Title: UspA domain-containing protein (GLYMA_01G106200) in Glycine max [I1J728]

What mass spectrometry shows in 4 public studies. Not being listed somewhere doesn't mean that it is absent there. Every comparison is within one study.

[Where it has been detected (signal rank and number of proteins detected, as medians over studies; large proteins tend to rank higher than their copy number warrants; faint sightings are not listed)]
  alternative protein food | no. 700 of 4300 (1 study)
  tofu | no. 900 of 1300 (1 study)
  leaf | no. 1900 of 4500 (2 studies, 480 to 3300)